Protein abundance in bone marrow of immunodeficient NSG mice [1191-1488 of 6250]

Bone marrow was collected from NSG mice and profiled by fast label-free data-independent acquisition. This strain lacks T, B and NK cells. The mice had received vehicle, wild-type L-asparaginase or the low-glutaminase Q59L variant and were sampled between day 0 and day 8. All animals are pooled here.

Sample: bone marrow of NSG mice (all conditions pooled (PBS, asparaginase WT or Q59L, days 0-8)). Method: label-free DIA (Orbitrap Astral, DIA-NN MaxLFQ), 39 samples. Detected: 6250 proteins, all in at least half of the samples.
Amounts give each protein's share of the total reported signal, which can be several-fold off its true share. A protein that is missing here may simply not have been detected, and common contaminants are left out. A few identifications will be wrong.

1191. Cit, Citron Rho-interacting kinase  0.013%
1192. Cpq, Carboxypeptidase Q  0.013%
1193. Pibf1, Progesterone immunomodulatory binding factor 1  0.013%
1194. Ddx1, ATP-dependent RNA helicase DDX1  0.013%
1195. Gcn1, Stalled ribosome sensor GCN1  0.013%
1196. Acyp2, Acylphosphatase-2  0.013%
1197. Rps27l, Small ribosomal subunit protein eS27-like  0.013%
1198. Rcsd1, CapZ-interacting protein  0.013%
1199. Clint1, Clathrin interactor 1  0.013%
1200. Eps15, Epidermal growth factor receptor substrate 15  0.013%
1201. Parvg, Gamma-parvin  0.013%
1202. Mybpc1, Myosin-binding protein C, slow-type  0.013%
1203. M6pr, Cation-dependent mannose-6-phosphate receptor  0.013%
1204. Map2k4, Dual specificity mitogen-activated protein kinase kinase 4  0.013%
1205. Aldh1a7, Aldehyde dehydrogenase, cytosolic 1  0.013%
1206. Rida, 2-iminobutanoate/2-iminopropanoate deaminase  0.013%
1207. Cyth1, Cytohesin-1  0.013%
1208. Necap2, Adaptin ear-binding coat-associated protein 2  0.013%
1209. Cstdc4, Cystatin domain containing 4  0.013%
1210. Htra2, Serine protease HTRA2, mitochondrial  0.013%
1211. Acp6, Lysophosphatidic acid phosphatase type 6  0.013%
1212. Vav1, Proto-oncogene vav  0.013%
1213. Aldh4a1, Delta-1-pyrroline-5-carboxylate dehydrogenase, mitochondrial  0.013%
1214. Q91V76, Ester hydrolase C11orf54 homolog  0.013%
1215. Ranbp2, E3 SUMO-protein ligase RanBP2  0.013%
1216. Ndufb10, NADH dehydrogenase [ubiquinone] 1 beta subcomplex subunit 10  0.013%
1217. Pigt, GPI-anchor transamidase component PIGT  0.013%
1218. Rbbp4, Histone-binding protein RBBP4  0.013%
1219. Atp6v1c1, V-type proton ATPase subunit C 1  0.013%
1220. Odad2, Outer dynein arm-docking complex subunit 2  0.013%
1221. Vma21, Vacuolar ATPase assembly integral membrane protein Vma21  0.013%
1222. Smc3, Structural maintenance of chromosomes protein 3  0.013%
1223. Snrpa, U1 small nuclear ribonucleoprotein A  0.013%
1224. Lrpprc, Leucine-rich PPR motif-containing protein, mitochondrial  0.013%
1225. Csrp1, Cysteine and glycine-rich protein 1  0.013%
1226. Pbdc1, Protein PBDC1  0.013%
1227. Fscn1, Fascin  0.013%
1228. Arpc5l, Actin-related protein 2/3 complex subunit 5-like protein  0.013%
1229. Tfg, TFG protein  0.013%
1230. Adk, Adenosine kinase  0.013%
1231. Itih3, Inter-alpha-trypsin inhibitor heavy chain H3  0.013%
1232. Dctn1, Dynactin subunit 1  0.013%
1233. Supt16h, FACT complex subunit SPT16  0.013%
1234. Ppp6r1, Serine/threonine-protein phosphatase 6 regulatory subunit 1  0.013%
1235. Dnajb1, DnaJ homolog subfamily B member 1  0.013%
1236. Armc10, Armadillo repeat-containing protein 10  0.013%
1237. Vcpip1, Deubiquitinating protein VCPIP1  0.012%
1238. Sdcbp, Syntenin-1  0.012%
1239. Uap1l1, UDP-N-acetylhexosamine pyrophosphorylase-like protein 1  0.012%
1240. Cdipt, CDP-diacylglycerol--inositol 3-phosphatidyltransferase  0.012%
1241. Prss34, Mast cell protease-11  0.012%
1242. Syne1, Nesprin-1  0.012%
1243. Kras, GTPase KRas  0.012%
1244. Sf3b6, Splicing factor 3B subunit 6  0.012%
1245. Slc25a21, Mitochondrial 2-oxodicarboxylate carrier  0.012%
1246. Hcls1, Hematopoietic lineage cell-specific protein  0.012%
1247. Plec, Plectin  0.012%
1248. Erp44, Endoplasmic reticulum resident protein 44  0.012%
1249. Dtymk, Thymidylate kinase  0.012%
1250. Dnajb11, DnaJ homolog subfamily B member 11  0.012%
1251. Mtdh, Protein LYRIC  0.012%
1252. Smarca4, SWI/SNF-related matrix-associated actin-dependent regulator of chromatin subfamily A member 4  0.012%
1253. Ces1b, Carboxylic ester hydrolase  0.012%
1254. Lum, Lumican  0.012%
1255. Smarca5, SWI/SNF-related matrix-associated actin-dependent regulator of chromatin subfamily A member 5  0.012%
1256. H2-Q4, Histocompatibility 2, Q region locus 4  0.012%
1257. Pak3, Serine/threonine-protein kinase PAK 3  0.012%
1258. Sp100, Nuclear autoantigen Sp-100  0.012%
1259. Fdps, Farnesyl pyrophosphate synthase  0.012%
1260. Park7, Parkinson disease protein 7 homolog  0.012%
1261. Gapvd1, GTPase-activating protein and VPS9 domain-containing protein 1  0.012%
1262. Fkbp1a, Peptidyl-prolyl cis-trans isomerase FKBP1A  0.012%
1263. Abcf2, ATP-binding cassette sub-family F member 2  0.012%
1264. Prkar2a, cAMP-dependent protein kinase type II-alpha regulatory subunit  0.012%
1265. Sf3a1, Splicing factor 3A subunit 1  0.012%
1266. Cfh, Complement factor H  0.012%
1267. Nt5c2, Cytosolic purine 5'-nucleotidase  0.012%
1268. Ppih, Peptidyl-prolyl cis-trans isomerase H  0.012%
1269. Rab32, Ras-related protein Rab-32  0.012%
1270. Ipo7, Importin-7  0.012%
1271. Snu13, NHP2-like protein 1  0.012%
1272. Ptges3, Prostaglandin E synthase 3  0.012%
1273. Edf1, Endothelial differentiation-related factor 1  0.012%
1274. Ctps1, CTP synthase 1  0.012%
1275. Tgfb1, Transforming growth factor beta-1 proprotein  0.012%
1276. Bccip, BRCA2 and CDKN1A-interacting protein  0.012%
1277. Lonp1, Lon protease homolog, mitochondrial  0.012%
1278. Xpo4, Exportin-4  0.012%
1279. Cpt2, Carnitine O-palmitoyltransferase 2, mitochondrial  0.012%
1280. Cops7a, COP9 signalosome complex subunit 7a  0.012%
1281. Nagk, N-acetyl-D-glucosamine kinase  0.012%
1282. Samm50, Sorting and assembly machinery component 50 homolog  0.012%
1283. Sgpl1, Sphingosine-1-phosphate lyase 1  0.012%
1284. Srp14, Signal recognition particle 14 kDa protein  0.012%
1285. Plaa, Phospholipase A-2-activating protein  0.012%
1286. Adam10, Disintegrin and metalloproteinase domain-containing protein 10  0.012%
1287. Rock1, Rho-associated protein kinase 1  0.012%
1288. Ctbp1, C-terminal-binding protein 1  0.012%
1289. Flii, Protein flightless-1 homolog  0.012%
1290. Dync1li1, Cytoplasmic dynein 1 light intermediate chain 1  0.012%
1291. Aip, AH receptor-interacting protein  0.012%
1292. Exoc2, Exocyst complex component 2  0.012%
1293. Snx6, Sorting nexin-6  0.012%
1294. Ghitm, Growth hormone-inducible transmembrane protein  0.012%
1295. Gpd1l, Glycerol-3-phosphate dehydrogenase 1-like protein  0.012%
1296. Sf3b2, Splicing factor 3B subunit 2  0.012%
1297. Tapbp, Tapasin  0.012%
1298. Dnajc13, DnaJ heat shock protein family (Hsp40) member C13  0.012%
1299. Cars1, Cysteine--tRNA ligase, cytoplasmic  0.012%
1300. Xpo1, Exportin-1  0.012%
1301. Pcmt1, Protein-L-isoaspartate(D-aspartate) O-methyltransferase  0.012%
1302. Pitrm1, Presequence protease, mitochondrial  0.012%
1303. Ncbp1, Nuclear cap-binding protein subunit 1  0.012%
1304. Iah1, Isoamyl acetate-hydrolyzing esterase 1 homolog  0.012%
1305. Bid, BH3-interacting domain death agonist  0.012%
1306. Prkcd, Protein kinase C delta type  0.012%
1307. Pml, Protein PML  0.012%
1308. Acyp1, Acylphosphatase-1  0.012%
1309. Usp9x, Ubiquitin carboxyl-terminal hydrolase 9X  0.012%
1310. Tm9sf4, Transmembrane 9 superfamily member 4  0.012%
1311. Nudt2, Bis(5'-nucleosyl)-tetraphosphatase [asymmetrical]  0.012%
1312. Src, Proto-oncogene tyrosine-protein kinase Src  0.012%
1313. Dnpep, Aspartyl aminopeptidase  0.012%
1314. Hrg, Histidine-rich glycoprotein  0.012%
1315. Rpa2, Replication protein A 32 kDa subunit  0.012%
1316. Kif5b, Kinesin-1 heavy chain  0.012%
1317. Ppp2r2a, Serine/threonine-protein phosphatase 2A 55 kDa regulatory subunit B alpha isoform  0.012%
1318. Ndufs7, NADH dehydrogenase [ubiquinone] iron-sulfur protein 7, mitochondrial  0.012%
1319. Srrt, Serrate RNA effector molecule homolog  0.012%
1320. Cast, Calpastatin  0.012%
1321. Adprh, ADP-ribosylhydrolase ARH1  0.012%
1322. Itgb3, Integrin beta-3  0.012%
1323. Wbp2, WW domain-binding protein 2  0.012%
1324. Snx1, Sorting nexin-1  0.012%
1325. Uso1, General vesicular transport factor p115  0.012%
1326. Rbms1, RNA-binding motif, single-stranded-interacting protein 1  0.012%, found in 38 of 39
1327. Pls3, Plastin-3  0.011%
1328. Ddx46, Probable ATP-dependent RNA helicase DDX46  0.011%
1329. Mtarc2, Mitochondrial amidoxime reducing component 2  0.011%
1330. Lyn, Tyrosine-protein kinase Lyn  0.011%
1331. Cisd2, CDGSH iron-sulfur domain-containing protein 2  0.011%
1332. Ndufb3, NADH dehydrogenase [ubiquinone] 1 beta subcomplex subunit 3  0.011%, found in 38 of 39
1333. Uchl3, Ubiquitin carboxyl-terminal hydrolase isozyme L3  0.011%
1334. Atox1, Copper transport protein ATOX1  0.011%
1335. Sin3a, Paired amphipathic helix protein Sin3a  0.011%
1336. Nup155, Nuclear pore complex protein Nup155  0.011%
1337. Myo1c, Unconventional myosin-Ic  0.011%
1338. Lrrc40, Leucine-rich repeat-containing protein 40  0.011%
1339. Srsf10, Serine/arginine-rich splicing factor 10  0.011%
1340. Eloc, Elongin-C  0.011%
1341. Nckap1l, Nck-associated protein 1-like  0.011%
1342. Ndufa8, NADH dehydrogenase [ubiquinone] 1 alpha subcomplex subunit 8  0.011%
1343. Arhgap4, Rho GTPase activating protein 4  0.011%
1344. Ube3a, Ubiquitin-protein ligase E3A  0.011%
1345. Snx9, Sorting nexin-9  0.011%
1346. Dock8, Dedicator of cytokinesis protein 8  0.011%
1347. Sap30bp, SAP30-binding protein  0.011%
1348. Serping1, Plasma protease C1 inhibitor  0.011%
1349. Nsdhl, Sterol-4-alpha-carboxylate 3-dehydrogenase, decarboxylating  0.011%
1350. Drg1, Developmentally-regulated GTP-binding protein 1  0.011%
1351. Nedd8, Ubiquitin-like protein NEDD8  0.011%
1352. Prim2, DNA primase large subunit  0.011%
1353. Krit1, Krev interaction trapped protein 1  0.011%
1354. Rbm39, RNA-binding protein 39  0.011%
1355. Tmx1, Thioredoxin-related transmembrane protein 1  0.011%
1356. Nxn, Nucleoredoxin  0.011%
1357. Kel, Kell blood group glycoprotein homolog  0.011%
1358. Ndufb6, NADH dehydrogenase [ubiquinone] 1 beta subcomplex subunit 6  0.011%
1359. Pdcd10, Programmed cell death protein 10  0.011%
1360. Arhgef2, Rho guanine nucleotide exchange factor 2  0.011%
1361. Fam98b, Protein FAM98B  0.011%
1362. Usp7, Ubiquitin carboxyl-terminal hydrolase 7  0.011%
1363. Preb, Guanine nucleotide-exchange factor SEC12  0.011%
1364. Nrdc, Nardilysin  0.011%
1365. Pvalb, Parvalbumin alpha  0.011%
1366. Tial1, Nucleolysin TIAR  0.011%
1367. Glg1, Golgi apparatus protein 1  0.011%
1368. Dnajc25, DnaJ homolog subfamily C member 25  0.011%, found in 38 of 39
1369. Cavin2, Caveolae-associated protein 2  0.011%
1370. Clns1a, Methylosome subunit pICln  0.011%
1371. Acss1, Acetyl-coenzyme A synthetase 2-like, mitochondrial  0.011%
1372. Mri1, Methylthioribose-1-phosphate isomerase  0.011%
1373. Sf3a2, Splicing factor 3A subunit 2  0.011%
1374. Mtrex, Exosome RNA helicase MTR4  0.011%
1375. Uba7, Ubiquitin-like modifier-activating enzyme 7  0.011%
1376. Macf1, Microtubule-actin cross-linking factor 1, isoforms 1/2/3/4  0.011%
1377. Cpt1a, Carnitine O-palmitoyltransferase 1, liver isoform  0.011%
1378. Sash3, SAM and SH3 domain-containing protein 3  0.011%
1379. Actbl2, Beta-actin-like protein 2  0.011%
1380. Tmx2, Thioredoxin-related transmembrane protein 2  0.011%
1381. Txndc9, Thioredoxin domain-containing protein 9  0.011%
1382. Nherf1, Na(+)/H(+) exchange regulatory cofactor NHE-RF1  0.011%
1383. Pfkp, ATP-dependent 6-phosphofructokinase, platelet type  0.011%
1384. Uqcrq, Cytochrome b-c1 complex subunit 8  0.011%
1385. Cald1, Caldesmon 1  0.011%
1386. Hmox2, Heme oxygenase 2  0.011%
1387. Nfs1, Cysteine desulfurase  0.011%
1388. Enoph1, Enolase-phosphatase E1  0.011%
1389. Ldb3, LIM domain-binding protein 3  0.011%
1390. Cryl1, Lambda-crystallin homolog  0.011%
1391. Aoc1, Diamine oxidase [copper-containing]  0.011%, found in 37 of 39
1392. Bclaf1, Bcl-2-associated transcription factor 1  0.011%
1393. Cd82, CD82 antigen  0.011%
1394. Aacs, Acetoacetyl-CoA synthetase  0.011%
1395. Ddx49, Probable ATP-dependent RNA helicase DDX49  0.011%, found in 35 of 39
1396. Prkcsh, Glucosidase 2 subunit beta  0.011%
1397. Tcerg1, Transcription elongation regulator 1  0.011%
1398. Gusb, Beta-glucuronidase  0.011%
1399. BC034090, cDNA sequence BC034090  0.011%
1400. Magohb, Protein mago nashi homolog 2  0.011%
1401. Ampd2, AMP deaminase 2  0.011%
1402. Adh1, Alcohol dehydrogenase 1  0.011%
1403. Aif1, Allograft inflammatory factor 1  0.011%
1404. Itih1, Inter-alpha-trypsin inhibitor heavy chain H1  0.011%
1405. Abcb10, ATP-binding cassette sub-family B member 10, mitochondrial  0.011%
1406. Sec24c, SEC24 homolog C, COPII coat complex component  0.011%
1407. Elob, Elongin-B  0.011%
1408. Fah, Fumarylacetoacetase  0.011%
1409. Sfxn1, Sideroflexin-1  0.011%
1410. Pdlim1, PDZ and LIM domain protein 1  0.011%
1411. Chd4, Chromodomain-helicase-DNA-binding protein 4  0.011%
1412. Ncapd2, Condensin complex subunit 1  0.011%
1413. Psph, Phosphoserine phosphatase  0.011%
1414. Thumpd1, THUMP domain-containing protein 1  0.011%
1415. Ccar1, Cell division cycle and apoptosis regulator protein 1  0.011%
1416. Slc7a5, Large neutral amino acids transporter small subunit 1  0.011%
1417. Mvp, Major vault protein  0.011%
1418. Cops2, COP9 signalosome complex subunit 2  0.011%
1419. Fetub, Fetuin-B  0.011%
1420. Sh3glb1, Endophilin-B1  0.011%
1421. Rpl19, Large ribosomal subunit protein eL19  0.011%
1422. Srp72, Signal recognition particle subunit SRP72  0.011%
1423. C2cd5, C2 domain-containing protein 5  0.011%
1424. Iars2, Isoleucine--tRNA ligase, mitochondrial  0.011%
1425. Glb1, Beta-galactosidase  0.011%
1426. Add1, Alpha-adducin  0.011%
1427. Emc1, ER membrane protein complex subunit 1  0.011%
1428. Sf3a3, Splicing factor 3A subunit 3  0.011%
1429. Ehmt1, Histone-lysine N-methyltransferase EHMT1  0.011%, found in 30 of 39
1430. Ppp2r5a, Serine/threonine-protein phosphatase 2A 56 kDa regulatory subunit alpha isoform  0.01%
1431. Alox12, Polyunsaturated fatty acid lipoxygenase ALOX12  0.01%
1432. Gpd2, Glycerol-3-phosphate dehydrogenase, mitochondrial  0.01%
1433. Afg3l2, Mitochondrial inner membrane m-AAA protease component AFG3L2  0.01%
1434. Txndc5, Thioredoxin domain-containing protein 5  0.01%
1435. Capns1, Calpain small subunit 1  0.01%
1436. Nudt21, Cleavage and polyadenylation specificity factor subunit 5  0.01%
1437. Usp15, Ubiquitin carboxyl-terminal hydrolase 15  0.01%
1438. Snrpb, Small nuclear ribonucleoprotein-associated protein B  0.01%
1439. Tm9sf1, Transmembrane 9 superfamily member 1  0.01%
1440. Ddi2, Protein DDI1 homolog 2  0.01%
1441. Cog6, Conserved oligomeric Golgi complex subunit 6  0.01%, found in 38 of 39
1442. Ddx23, Probable ATP-dependent RNA helicase DDX23  0.01%
1443. Nhlrc2, NHL repeat-containing protein 2  0.01%
1444. Cul1, Cullin-1  0.01%
1445. Stx11, Syntaxin-11  0.01%
1446. Asph, Aspartyl/asparaginyl beta-hydroxylase  0.01%
1447. Rab27b, Ras-related protein Rab-27B  0.01%
1448. Cavin1, Caveolae-associated protein 1  0.01%
1449. Smurf1, E3 ubiquitin-protein ligase SMURF1  0.01%, found in 34 of 39
1450. Hmgcl, Hydroxymethylglutaryl-CoA lyase, mitochondrial  0.01%
1451. Bzw2, eIF5-mimic protein 1  0.01%
1452. Camk1, Calcium/calmodulin-dependent protein kinase type 1  0.01%
1453. Hbb-bh1, Hemoglobin subunit beta-H1  0.01%
1454. Tuba8, Tubulin alpha-8 chain  0.01%
1455. Tyms, Thymidylate synthase  0.01%
1456. Chmp3, Charged multivesicular body protein 3  0.01%
1457. Htt, Huntingtin  0.01%
1458. Ap3b1, AP-3 complex subunit beta-1  0.01%
1459. Eif2a, Eukaryotic translation initiation factor 2A  0.01%
1460. Mki67, Proliferation marker protein Ki-67  0.01%
1461. F5, Coagulation factor V  0.01%
1462. Hmbs, Porphobilinogen deaminase  0.01%
1463. Ppp6r3, Serine/threonine-protein phosphatase 6 regulatory subunit 3  0.01%
1464. Rbm38, RNA-binding protein 38  0.01%
1465. Soat1, Sterol O-acyltransferase 1  0.01%
1466. Timm50, Mitochondrial import inner membrane translocase subunit TIM50  0.01%
1467. Arap1, Arf-GAP with Rho-GAP domain, ANK repeat and PH domain-containing protein 1  0.01%
1468. Nmt1, Glycylpeptide N-tetradecanoyltransferase 1  0.01%
1469. Ndufa7, NADH dehydrogenase [ubiquinone] 1 alpha subcomplex subunit 7  0.01%
1470. Copg2, Coatomer subunit gamma-2  0.01%
1471. Gak, Cyclin-G-associated kinase  0.01%
1472. FAM120A, Constitutive coactivator of PPAR-gamma-like protein 1  0.01%
1473. Cers2, Ceramide synthase 2  0.01%
1474. Fcgr2, Low affinity immunoglobulin gamma Fc region receptor II  0.01%
1475. Dpysl3, Dihydropyrimidinase-related protein 3  0.01%
1476. Myg1, MYG1 exonuclease  0.01%
1477. G3bp2, Ras GTPase-activating protein-binding protein 2  0.01%
1478. Cfb, Complement factor B  0.01%
1479. Dut, Deoxyuridine 5'-triphosphate nucleotidohydrolase  0.01%
1480. Nomo1, BOS complex subunit NOMO1  0.01%
1481. B4galnt1, Beta-1,4 N-acetylgalactosaminyltransferase 1  0.01%
1482. Atp5if1, ATPase inhibitor, mitochondrial  0.01%
1483. Lcp2, Lymphocyte cytosolic protein 2  0.01%
1484. Dbt, Lipoamide acyltransferase component of branched-chain alpha-keto acid dehydrogenase complex, mitochondrial  0.01%
1485. Rabif, Guanine nucleotide exchange factor MSS4  0.01%
1486. Tpr, Nucleoprotein TPR  0.01%
1487. Chordc1, Cysteine and histidine-rich domain-containing protein 1  0.0099%
1488. U2surp, U2 snRNP-associated SURP motif-containing protein  0.0099%